# Myosin-5 (MYO5) in Saccharomyces cerevisiae

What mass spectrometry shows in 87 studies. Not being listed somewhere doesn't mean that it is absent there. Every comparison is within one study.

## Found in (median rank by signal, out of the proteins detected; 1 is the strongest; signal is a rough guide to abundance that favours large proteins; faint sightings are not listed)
cultured cells [no. 860 of 3200 (74 studies, middle half 700 to 1100)]
colonies [no. 1000 of 2500 (1 study)]
meiotic cells [no. 1200 of 2600 (1 study)]

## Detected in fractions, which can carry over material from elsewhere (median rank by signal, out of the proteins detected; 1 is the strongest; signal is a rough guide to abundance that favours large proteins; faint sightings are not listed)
cultured cells, nucleus [no. 470 of 3400 (1 study)]
cultured cells, chromatin [no. 540 of 4300 (2 studies, 430 to 660)]
cultured cells, carbonate-washed membranes [no. 560 of 2900 (1 study)]
cultured cells, vacuoles [no. 510 of 2000 (2 studies, 430 to 590)]
cultured cells, crude membranes [no. 730 of 3500 (1 study)]
cultured cells, mitochondria [no. 820 of 2800 (1 study)]
cultured cells, insoluble fraction [no. 890 of 3200 (2 studies, 840 to 930)]
cultured cells, 1,000 g pellet [no. 1000 of 3900 (1 study)]
cultured cells, 3,000 g pellet [no. 1100 of 3900 (1 study)]

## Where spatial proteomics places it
actin-associated [yeast cells]
actin cytoskeleton [yeast cells]

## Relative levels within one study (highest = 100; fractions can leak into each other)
fractions of cultured cells: ER membranes, Rtn1 immunoisolation 100, carbonate-washed membranes 69, whole 55, crude membranes 52
fractions of cultured cells: 30 kDa filter retentate 100, 50 kDa filter retentate 30, 100 kDa filter retentate 23
fractions of cultured cells: 1,000 g pellet 100, 3,000 g pellet 91, 6,000 g pellet 64, cytosol 58, down to 78,000 g pellet 33

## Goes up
Saccharomyces cerevisiae chemostat cultures at dilution rate 0.2 per hour | nitrogen limitation (C/N 30) vs carbon limitation | 1.4x (n=2)
Saccharomyces cerevisiae chemostat cultures at dilution rate 0.2 per hour | nitrogen limitation (C/N 50) vs carbon limitation | 1.6x (n=2)
Saccharomyces cerevisiae cells | 42 °C for 60 min vs 25 °C, Hsf1-depleted Msn2/4-deleted cells | 1.6x (n=3)
Saccharomyces cerevisiae cells | 37 °C for 60 min vs 25 °C, Hsf1-depleted Msn2/4-deleted cells | 1.7x (n=3)
Saccharomyces cerevisiae cells | Hsf1 depletion with Msn2/Msn4 deletion vs wild type, at 37 °C for 60 min | 1.6x (n=3)

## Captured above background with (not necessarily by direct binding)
GFP-Trap pull-downs from baker's yeast cells | Pwp2-GFP pull-down vs GFP alone, both with empty vector | quantified only in Pwp2 ev (n=4)

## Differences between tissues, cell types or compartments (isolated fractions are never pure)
high-speed sedimentation fractions of cross-linked lysate of Saccharomyces cerevisiae cells expressing Myc-tagged Tpk3 | pellet vs supernatant fraction, unstressed | 3.3x higher (n=3)

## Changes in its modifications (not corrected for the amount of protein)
S1027 phosphorylation (Q04439): Saccharomyces cerevisiae cells grown in synthetic dextrose complete medium | rapamycin for 1 h vs untreated, in npr1 deletion cells | 1.7x lower (n=3)
S1027 phosphorylation (Q04439): Saccharomyces cerevisiae cells grown in SD medium | PKA inhibitor vs untreated, in exponential growth | 2.8x lower (n=3)
S1027 phosphorylation (Q04439): Saccharomyces cerevisiae cells grown in SD medium | heat shock vs exponential growth, both untreated | 5.8x lower (n=3)
S1040 phosphorylation (Q04439): Saccharomyces cerevisiae wild-type cells grown in synthetic dextrose complete medium | nitrogen starvation vs exponential growth, wild type | 8.9x higher (n=6)
S1205 phosphorylation (Q04439): Saccharomyces cerevisiae BY4741 cells | starvation vs exponential growth | 2.8x lower (n=2)
S357 phosphorylation (Q04439): Saccharomyces cerevisiae cells grown in SD medium | 8 days of starvation vs exponential growth, both untreated | 4.4x higher (n=3)
S357 phosphorylation (Q04439): Saccharomyces cerevisiae cells grown in SD medium | heat shock vs exponential growth, both untreated | quantified only in exponential untreated (n=3)
S777 phosphorylation (Q04439): Saccharomyces cerevisiae cells grown in SD medium | 8 days of starvation vs exponential growth, both untreated | 6.1x higher (n=3)
S973 phosphorylation (Q04439): Saccharomyces cerevisiae cells grown in SD medium | 8 days of starvation vs exponential growth, both untreated | quantified only in day 8 untreated (n=3)
S992 phosphorylation (Q04439): Saccharomyces cerevisiae BY4741 cells | starvation vs exponential growth | 3.6x lower (n=2)